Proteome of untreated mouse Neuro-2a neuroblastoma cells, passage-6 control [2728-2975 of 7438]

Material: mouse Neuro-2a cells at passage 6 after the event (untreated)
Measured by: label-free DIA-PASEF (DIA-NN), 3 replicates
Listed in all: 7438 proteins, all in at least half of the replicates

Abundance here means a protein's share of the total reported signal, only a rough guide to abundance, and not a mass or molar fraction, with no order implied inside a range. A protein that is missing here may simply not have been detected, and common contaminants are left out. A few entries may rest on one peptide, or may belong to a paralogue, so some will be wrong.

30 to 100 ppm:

| symbol | accession | name |
| --- | --- | --- |
| Abhd11 | Q8K4F5 | sn-1-specific diacylglycerol lipase ABHD11 |
| Add3 | Q9QYB5 | Gamma-adducin |
| Aen | Q9CZI9 | Apoptosis-enhancing nuclease |
| Afg1l | Q3V384 | AFG1-like ATPase |
| Agpat1 | O35083 | 1-acyl-sn-glycerol-3-phosphate acyltransferase alpha |
| Agpat3 | Q9D517 | 1-acyl-sn-glycerol-3-phosphate acyltransferase gamma |
| Aldh3b2/Aldh3b3/Aldh3b1 | E9Q3E1 | Aldehyde dehydrogenase family 3 member B2 |
| Aldh5a1 | Q8BWF0 | Succinate-semialdehyde dehydrogenase, mitochondrial |
| Alg8 | Q6P8H8 | Dolichyl pyrophosphate Glc1Man9GlcNAc2 alpha-1,3-glucosyltransferase |
| Amer2 | Q8CCJ4 | APC membrane recruitment protein 2 |
| Ap1ar | E9PYF7 | AP1AR |
| Ap3m1 | Q9JKC8 | AP-3 complex subunit mu-1 |
| Aplp2 | Q06335 | Amyloid beta precursor like protein 2 |
| Arid4b | A2CG63 | AT-rich interactive domain-containing protein 4B |
| Arpc1a | Q9R0Q6 | Actin-related protein 2/3 complex subunit 1A |
| Arpc5l | Q9D898 | Actin-related protein 2/3 complex subunit 5-like protein |
| Atl1 | Q8BH66 | Atlastin-1 |
| Atp2b4 | Q6Q477 | Plasma membrane calcium-transporting ATPase 4 |
| Bax | Q07813 | Apoptosis regulator BAX |
| Bcl7c | O08664 | B-cell CLL/lymphoma 7 protein family member C |
| Bclaf3 | A2AG58 | BCLAF1 and THRAP3 family member 3 |
| Bicd1/Bicd2 | Q8BR07 | Protein bicaudal D homolog 1 |
| Bin1 | O08539 | Myc box-dependent-interacting protein 1 |
| Blvrb | Q923D2 | Flavin reductase (NADPH) |
| Bms1 | Q6PGF5 | BMS1 homolog, ribosome assembly protein (Yeast) |
| Brk1 | Q91VR8 | Protein BRICK1 |
| C030006K11Rik | Q8VE95 | UPF0598 protein C8orf82 homolog |
| Cast | P51125 | Calpastatin |
| Cbll1 | Q9JIY2 | E3 ubiquitin-protein ligase Hakai |
| Cbr3 | Q8K354 | Carbonyl reductase [NADPH] 3 |
| Ccdc88a | Q5SNZ0 | Girdin |
| Cdc27 | A2A6Q5 | Cell division cycle protein 27 homolog |
| Cdc42bpb | Q7TT50 | Serine/threonine-protein kinase MRCK beta |
| Cdr2l | A2A6T1 | Cerebellar degeneration-related protein 2-like |
| Cep152 | A2AUM9 | Centrosomal protein of 152 kDa |
| Cept1 | Q8BGS7 | Choline/ethanolaminephosphotransferase 1 |
| Chaf1a | Q9QWF0 | Chromatin assembly factor 1 subunit A |
| Chaf1b | Q9D0N7 | Chromatin assembly factor 1 subunit B |
| Chmp1b2/Chmp1b1 | Q9CQD4 | Charged multivesicular body protein 1B2 |
| Ciz1 | Q3UUV0 | CDKN1A-interacting zinc finger protein 1 |
| Cnnm4 | Q69ZF7 | Metal transporter CNNM4 |
| Cpox | P36552 | Oxygen-dependent coproporphyrinogen-III oxidase, mitochondrial |
| Crnkl1 | P63154 | Crooked neck-like protein 1 |
| Cst3 | P21460 | Cystatin-C |
| Ctnnd1 | P30999 | Catenin delta-1 |
| Ctps1/Ctps2 | P70698 | CTP synthase 1 |
| Dda1 | Q9D9Z5 | DET1- and DDB1-associated protein 1 |
| Ddi2 | A2ADY9 | Protein DDI1 homolog 2 |
| Ddx19a | Q61655 | ATP-dependent RNA helicase DDX19A |
| Def6 | Q8C2K1 | Differentially expressed in FDCP 6 |
| Dhcr24 | Q8VCH6 | Delta(24)-sterol reductase |
| Dhx30 | Q99PU8 | ATP-dependent RNA helicase DHX30 |
| Dhx36 | Q8VHK9 | ATP-dependent DNA/RNA helicase DHX36 |
| Dhx8 | A2A4P0 | ATP-dependent RNA helicase DHX8 |
| Dicer1 | Q8R418 | Endoribonuclease Dicer |
| Dnpep | Q9Z2W0 | Aspartyl aminopeptidase |
| Dock4 | P59764 | Dedicator of cytokinesis protein 4 |
| Dpm3 | Q9D1Q4 | Dolichol-phosphate mannosyltransferase subunit 3 |
| Dr1 | Q91WV0 | Protein Dr1 |
| Drg2 | Q9QXB9 | Developmentally-regulated GTP-binding protein 2 |
| Eng | Q63961 | Endoglin |
| Esd | Q9R0P3 | S-formylglutathione hydrolase |
| Esyt2 | Q3TZZ7 | Extended synaptotagmin-2 |
| Fam171a2 | A2A699 | Protein FAM171A2 |
| Fam234a | Q8C0Z1 | Protein FAM234A |
| Fbln2 | P37889 | Fibulin-2 |
| Fbxl19 | Q6PB97 | F-box/LRR-repeat protein 19 |
| Fem1b | Q9Z2G0 | Protein fem-1 homolog B |
| Flii | Q9JJ28 | Protein flightless-1 homolog |
| Fmr1 | P35922 | Fragile X messenger ribonucleoprotein 1 |
| Fnbp1l | Q8K012 | Formin-binding protein 1-like |
| Fosl2 | P47930 | Fos-related antigen 2 |
| Foxk1 | P42128 | Forkhead box protein K1 |
| Frmd4a | Q8BIE6 | FERM domain-containing protein 4A |
| Fxr2 | Q6P5B5 | Fragile X mental retardation syndrome-related protein 2 |
| Gcc2 | Q8CHG3 | GRIP and coiled-coil domain-containing protein 2 |
| Gch1 | Q05915 | GTP cyclohydrolase 1 |
| Gdap1l1 | Q8VE33 | Ganglioside-induced differentiation-associated protein 1-like 1 |
| Glb1 | P23780 | Beta-galactosidase |
| Gm56451 | A0A338P6I9 | Predicted gene, 56451 |
| Gnb4 | P29387 | Guanine nucleotide-binding protein subunit beta-4 |
| Gpaa1 | Q9WTK3 | GPI-anchor transamidase component GPAA1 |
| Gpat3 | Q8C0N2 | Glycerol-3-phosphate acyltransferase 3 |
| Gpm6b | P35803 | Neuronal membrane glycoprotein M6-b |
| Gramd1b | Q80TI0 | Protein Aster-B |
| Grhpr | Q91Z53 | Glyoxylate reductase/hydroxypyruvate reductase |
| Gsk3a/Gsk3b | Q2NL51 | Glycogen synthase kinase-3 alpha |
| Guk1 | Q64520 | Guanylate kinase |
| Hddc2 | Q3SXD3 | 5'-deoxynucleotidase HDDC2 |
| Hid1 | Q8R1F6 | Protein HID1 |
| Hpdl | Q8K248 | 4-hydroxyphenylpyruvate dioxygenase-like protein |
| Hsd17b11 | Q9EQ06 | Estradiol 17-beta-dehydrogenase 11 |
| Hspa13 | Q8BM72 | Heat shock 70 kDa protein 13 |
| Hspa14 | Q99M31 | Heat shock 70 kDa protein 14 |
| Idh1 | O88844 | Isocitrate dehydrogenase [NADP] cytoplasmic |
| Ikbip | Q9DBZ1 | Inhibitor of nuclear factor kappa-B kinase-interacting protein |
| Insr | P15208 | Insulin receptor |
| Isyna1 | Q9JHU9 | Inositol-3-phosphate synthase 1 |
| Itpa | Q9D892 | Inosine triphosphate pyrophosphatase |
| Itsn1 | Q9Z0R4 | Intersectin-1 |
| Jund | P15066 | Transcription factor JunD |
| Kat7 | Q5SVQ0 | Histone acetyltransferase KAT7 |
| Kif2c | Q922S8 | Kinesin-like protein KIF2C |
| L2hgdh | Q91YP0 | L-2-hydroxyglutarate dehydrogenase, mitochondrial |
| Lamtor5 | Q9D1L9 | Ragulator complex protein LAMTOR5 |
| Lig3 | P97386 | DNA ligase 3 |
| Map6 | Q7TSJ2 | Microtubule-associated protein 6 |
| Mapk14 | P47811 | Mitogen-activated protein kinase 14 |
| Mapre2 | Q8R001 | Microtubule-associated protein RP/EB family member 2 |
| Mark2 | E9Q2G8 | Serine/threonine-protein kinase MARK2 |
| Max | P28574 | Protein max |
| Mbd1 | Q9Z2E2 | Methyl-CpG-binding domain protein 1 |
| Mccc1 | Q99MR8 | Methylcrotonoyl-CoA carboxylase subunit alpha, mitochondrial |
| Mcm3ap | Q9WUU9 | Germinal-center associated nuclear protein |
| Med8 | Q9D7W5 | Mediator of RNA polymerase II transcription subunit 8 |
| Mllt10 | O54826 | Protein AF-10 |
| Mmgt1 | Q8K273 | ER membrane protein complex subunit 5 |
| Mmtag2 | Q99LX5 | Multiple myeloma tumor-associated protein 2 homolog |
| Morf4l1 | P60762 | Mortality factor 4-like protein 1 |
| Mrfap1 | Q9CQL7 | MORF4 family-associated protein 1 |
| Mrpl21 | Q9D1N9 | Large ribosomal subunit protein bL21m |
| Mrpl4 | Q9DCU6 | Large ribosomal subunit protein uL4m |
| Mrps18a | Q99N85 | Large ribosomal subunit protein mL66 |
| Mrps21 | P58059 | Small ribosomal subunit protein bS21m |
| Mrps25 | Q9D125 | Small ribosomal subunit protein mS25 |
| Mrs2 | Q5NCE8 | Magnesium transporter MRS2 homolog, mitochondrial |
| Mterf2 | Q8BKY8 | Transcription termination factor 2, mitochondrial |
| Mtfr1l | Q9CWE0 | Mitochondrial fission regulator 1-like |
| Mtg1 | Q8R2R6 | Mitochondrial ribosome-associated GTPase 1 |
| Myadm | O35682 | Myeloid-associated differentiation marker |
| Napb | P28663 | Beta-soluble NSF attachment protein |
| Nbas | E9Q411 | Neuroblastoma-amplified sequence |
| Ncaph | Q8C156 | Condensin complex subunit 2 |
| Nceh1 | Q8BLF1 | Neutral cholesterol ester hydrolase 1 |
| Ncoa5 | B7ZC24 | Nuclear receptor coactivator 5 |
| Ncor2 | Q9WU42 | Nuclear receptor corepressor 2 |
| Ndufaf1 | Q9CWX2 | Complex I intermediate-associated protein 30, mitochondrial |
| Nfic | P70255 | Nuclear factor 1 C-type |
| Nle1 | Q8VEJ4 | Notchless protein homolog 1 |
| Nlrp4c | Q3TKR3 | NACHT, LRR and PYD domains-containing protein 4C |
| Nploc4 | P60670 | Nuclear protein localization protein 4 homolog |
| Nrm | Q8VC65 | Nurim |
| Nucks1 | Q80XU3 | Nuclear ubiquitous casein and cyclin-dependent kinase substrate 1 |
| Nudcd3 | Q8R1N4 | NudC domain-containing protein 3 |
| Nxf3 | Q4ZGD9 | Nuclear RNA export factor 3 |
| Oxsr1 | Q6P9R2 | Serine/threonine-protein kinase OSR1 |
| P4ha1 | Q60715 | Prolyl 4-hydroxylase subunit alpha-1 |
| Pafah1b2 | Q61206 | Platelet-activating factor acetylhydrolase IB subunit alpha2 |
| Pbk | Q9JJ78 | Lymphokine-activated killer T-cell-originated protein kinase |
| Pclaf | Q9CQX4 | PCNA-associated factor |
| Pcolce | Q61398 | Procollagen C-endopeptidase enhancer 1 |
| Pdxp | P60487 | Chronophin |
| Pef1 | Q8BFY6 | Peflin |
| Pelo | Q80X73 | Protein pelota homolog |
| Pfkl | P12382 | ATP-dependent 6-phosphofructokinase, liver type |
| Phax | Q9JJT9 | Phosphorylated adapter RNA export protein |
| Phf14 | Q9D4H9 | PHD finger protein 14 |
| Pi4k2a | Q2TBE6 | Phosphatidylinositol 4-kinase type 2-alpha |
| Pigk | Q9CXY9 | GPI-anchor transamidase |
| Pih1d1 | Q9CQJ2 | PIH1 domain-containing protein 1 |
| Pisd | Q8BSF4 | Phosphatidylserine decarboxylase proenzyme, mitochondrial |
| Pkhd1l1 | Q80ZA4 | Fibrocystin-L |
| Pmf1 | Q9CPV5 | Polyamine-modulated factor 1 |
| Pnkd | Q69ZP3 | Probable thioesterase PNKD |
| Pnp | P23492 | Purine nucleoside phosphorylase |
| Polr1e | Q8K202 | DNA-directed RNA polymerase I subunit RPA49 |
| Polr1g | Q76KJ5 | DNA-directed RNA polymerase I subunit RPA34 |
| Pomgnt2 | Q8BW41 | Protein O-linked-mannose beta-1,4-N-acetylglucosaminyltransferase 2 |
| Ppp1cb | P62141 | Serine/threonine-protein phosphatase PP1-beta catalytic subunit |
| Ppp1r7 | Q3UM45 | Protein phosphatase 1 regulatory subunit 7 |
| Ppp6r1 | Q7TSI3 | Serine/threonine-protein phosphatase 6 regulatory subunit 1 |
| Prkag1 | O54950 | 5'-AMP-activated protein kinase subunit gamma-1 |
| Prkar2a | P12367 | cAMP-dependent protein kinase type II-alpha regulatory subunit |
| Psme3ip1 | Q91WE2 | PSME3-interacting protein |
| Ptpn1 | P35821 | Tyrosine-protein phosphatase non-receptor type 1 |
| Pttg1ip | Q8R143 | Pituitary tumor-transforming gene 1 protein-interacting protein |
| Q922M7 | Q922M7 | Ashwin |
| Qrsl1 | Q9CZN8 | Glutamyl-tRNA(Gln) amidotransferase subunit A, mitochondrial |
| Rabgap1 | A2AWA9 | Rab GTPase-activating protein 1 |
| Rcor1 | Q8CFE3 | REST corepressor 1 |
| Rcor2 | Q8C796 | REST corepressor 2 |
| Rhot1 | Q8BG51 | Mitochondrial Rho GTPase 1 |
| Rragc | Q99K70 | Ras-related GTP-binding protein C |
| S100a13 | P97352 | Protein S100-A13 |
| Sap30 | O88574 | Histone deacetylase complex subunit SAP30 |
| Scfd2 | Q8BTY8 | Sec1 family domain-containing protein 2 |
| Scml2 | B1AVB4 | Scm polycomb group protein-like 2 |
| Sec23a | Q01405 | Protein transport protein Sec23A |
| Septin5 | Q9Z2Q6 | Septin-5 |
| Septin8 | Q8CHH9 | Septin-8 |
| Sfr1 | Q8BP27 | Swi5-dependent recombination DNA repair protein 1 homolog |
| Sfxn3 | Q91V61 | Sideroflexin-3 |
| Sh3glb2 | Q8R3V5 | Endophilin-B2 |
| Shtn1 | Q8K2Q9 | Shootin-1 |
| Sigmar1 | O55242 | Sigma non-opioid intracellular receptor 1 |
| Slc25a33 | Q3TZX3 | Solute carrier family 25 member 33 |
| Slc27a4 | Q91VE0 | Long-chain fatty acid transport protein 4 |
| Slc35f6 | Q8VE96 | Solute carrier family 35 member F6 |
| Slmap | Q3URD3 | Sarcolemmal membrane-associated protein |
| Slx9 | P58468 | Ribosome biogenesis protein SLX9 homolog |
| Smim20 | D3Z7Q2 | Small integral membrane protein 20 |
| Smim8 | Q9CQQ0 | Small integral membrane protein 8 |
| Smpd4 | Q6ZPR5 | Sphingomyelin phosphodiesterase 4 |
| Sntb2 | Q61235 | Beta-2-syntrophin |
| Snx19 | Q6P4T1 | Sorting nexin-19 |
| Snx5 | Q9D8U8 | Sorting nexin-5 |
| Spg7 | Q3ULF4 | Mitochondrial inner membrane m-AAA protease component paraplegin |
| Stambp | Q9CQ26 | STAM-binding protein |
| Stx2 | Q00262 | Syntaxin-2 |
| Surf6 | P70279 | Surfeit locus protein 6 |
| Synm | Q70IV5 | Synemin |
| Tacc1 | Q6Y685 | Transforming acidic coiled-coil-containing protein 1 |
| Tamm41 | Q3TUH1 | Phosphatidate cytidylyltransferase, mitochondrial |
| Tbc1d15 | Q9CXF4 | TBC1 domain family member 15 |
| Tcf4/Tcf3/Tcf12 | Q60722 | Transcription factor 4 |
| Tex30 | Q3TUU5 | Testis-expressed protein 30 |
| Tfip11 | Q9ERA6 | Tuftelin-interacting protein 11 |
| Timm21 | Q8CCM6 | Mitochondrial import inner membrane translocase subunit Tim21 |
| Timmdc1 | Q8BUY5 | Complex I assembly factor TIMMDC1, mitochondrial |
| Tkfc | Q8VC30 | Triokinase/FMN cyclase |
| Tmem161a | Q8VCA6 | Transmembrane protein 161A |
| Tmem161b | Q8C2L6 | Transmembrane protein 161B |
| Tmem245 | B1AZA5 | Transmembrane protein 245 |
| Tnpo3 | Q6P2B1 | Transportin-3 |
| Tnrc6b | Q8BKI2 | Trinucleotide repeat-containing gene 6B protein |
| Trappc9 | Q3U0M1 | Trafficking protein particle complex subunit 9 |
| Trip12 | G5E870 | E3 ubiquitin-protein ligase TRIP12 |
| Tro | E9Q886 | Tro protein |
| Tsnax | Q9QZE7 | Translin-associated protein X |
| Ube2e1/Ube2e2/Ube2e3 | P52482 | Ubiquitin-conjugating enzyme E2 E1 |
| Ufd1 | P70362 | Ubiquitin recognition factor in ER-associated degradation protein 1 |
| Uimc1 | Q5U5Q9 | BRCA1-A complex subunit RAP80 |
| Uqcc1 | Q9CWU6 | Ubiquinol-cytochrome c reductase complex assembly factor 1 |
| Uqcc5 | Q8C1Q6 | Ubiquinol-cytochrome c reductase complex assembly factor 5 |
| Uqcc6 | Q8BTC1 | Ubiquinol-cytochrome c reductase complex assembly factor 6 |
| Urb1 | Q571H0 | Nucleolar pre-ribosomal-associated protein 1 |
| Usp10 | P52479 | Ubiquitin carboxyl-terminal hydrolase 10 |
| Usp47 | Q8BY87 | Ubiquitin carboxyl-terminal hydrolase 47 |
| Vta1 | Q9CR26 | Vacuolar protein sorting-associated protein VTA1 homolog |
| Wdr77 | Q99J09 | Methylosome protein WDR77 |
| Wrn | O09053 | Bifunctional 3'-5' exonuclease/ATP-dependent helicase WRN |
| Xpnpep3 | B7ZMP1 | Xaa-Pro aminopeptidase 3 |
| Zc2hc1a | Q8BJH1 | Zinc finger C2HC domain-containing protein 1A |
| Zdhhc5 | Q8VDZ4 | Palmitoyltransferase ZDHHC5 |
| Zfyve1 | Q810J8 | Zinc finger FYVE domain-containing protein 1 |
| Zmym4 | A2A791 | Zinc finger MYM-type protein 4 |
| Znf280c | Q6P3Y5 | Zinc finger protein 280C |
| Zw10 | O54692 | Centromere/kinetochore protein zw10 homolog |